Title: Canis lupus PLA2G7 – Platelet-activating factor acetylhydrolase

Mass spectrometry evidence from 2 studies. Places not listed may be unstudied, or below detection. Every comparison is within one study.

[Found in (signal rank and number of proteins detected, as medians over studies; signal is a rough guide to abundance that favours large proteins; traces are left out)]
  cerebrospinal fluid [rank 320 of 1000 (1 study)]
  endothelial colony-forming cells [rank 3100 of 7200 (1 study)]

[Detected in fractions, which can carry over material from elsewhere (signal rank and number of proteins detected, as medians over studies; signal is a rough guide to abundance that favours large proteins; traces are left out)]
  cerebrospinal fluid, SEC fraction 5 [rank 110 of 1200 (1 study)]
  cerebrospinal fluid, SEC fraction 4 [rank 170 of 1100 (1 study)]
  cerebrospinal fluid, depleted of abundant proteins [rank 280 of 1100 (1 study)]
  cerebrospinal fluid, extracellular vesicles [rank 310 of 1300 (1 study)]

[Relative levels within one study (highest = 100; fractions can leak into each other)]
  fractions of cerebrospinal fluid: SEC fraction 5 100, SEC fraction 4 66, depleted of abundant proteins 25, extracellular vesicles 25, down to whole 16

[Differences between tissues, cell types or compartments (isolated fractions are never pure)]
  SEC fraction 3 vs SEC fraction 4 — pooled cerebrospinal fluid from dogs — 3.2× lower (n=3)
  SEC fraction 3 vs SEC fraction 5 — pooled cerebrospinal fluid from dogs — 5.2× lower (n=3)